# Bos taurus CRYBG1 Crystallin beta-gamma domain containing 1

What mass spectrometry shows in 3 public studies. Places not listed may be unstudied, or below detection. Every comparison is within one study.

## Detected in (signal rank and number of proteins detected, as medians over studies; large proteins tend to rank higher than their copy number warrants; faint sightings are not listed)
rumen epithelium | rank 560 of 3000 (1 study)
4-6 cell embryo | rank 440 of 1600 (1 study)
8-12 cell embryo | rank 1000 of 1600 (1 study)
myoblasts | rank 2200 of 4800 (1 study)

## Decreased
primary bovine myoblast lines derived from skeletal muscle and expanded in culture | conventional differentiation medium vs undifferentiated myoblasts in myoblast medium | 2.4-fold (n=2)